## Bacteroides thetaiotaomicron DnaK suppressor protein, putative (BT_0807)

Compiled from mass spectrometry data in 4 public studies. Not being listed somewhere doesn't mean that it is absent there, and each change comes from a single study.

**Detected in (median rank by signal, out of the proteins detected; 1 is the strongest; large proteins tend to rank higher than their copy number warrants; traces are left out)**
cultured cells (Bacteroides thetaiotaomicron with Agathobacter rectalis) | rank 160 of 2000 (1 study)
cultured cells | rank 190 of 1900 (4 studies, 78 to 290)

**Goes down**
egg-white protein vs glucose as sole carbon source [Bacteroides thetaiotaomicron VPI-5482 cultures in minimal medium]: 2.1x (n=3)
mucin vs glucose as sole carbon source [Bacteroides thetaiotaomicron VPI-5482 cultures in minimal medium]: 2.1x (n=3)
soy protein vs glucose as sole carbon source [Bacteroides thetaiotaomicron VPI-5482 cultures in minimal medium]: 2.3x (n=3)
rokA deletion in ppGpp0 background vs ppGpp0 alone [whole cells of Bacteroides thetaiotaomicron VPI-5482]: 2.3x (n=6)